Mytilus galloprovincialis Ras-related protein Rab-6A (MGAL_10B019254)

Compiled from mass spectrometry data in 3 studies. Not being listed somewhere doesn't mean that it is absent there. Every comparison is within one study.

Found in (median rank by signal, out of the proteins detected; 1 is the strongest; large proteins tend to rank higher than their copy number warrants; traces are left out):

• oocytes	#300 of 2700 (1 study)
• gill	#770 of 3600 (1 study)
• hemocytes	#620 of 1100 (1 study)